Guanine nucleotide-binding protein G(O) subunit alpha 1 (APZ42_011769) in Daphnia magna [A0A162SZC2]

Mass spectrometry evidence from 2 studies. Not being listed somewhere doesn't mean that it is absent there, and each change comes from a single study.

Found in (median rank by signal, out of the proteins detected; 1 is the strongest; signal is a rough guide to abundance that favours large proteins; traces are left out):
• whole organism: rank 1500 of 2300 (1 study)
• whole body: rank 2200 of 4400 (1 study)
• gut: rank 2600 of 5000 (1 study)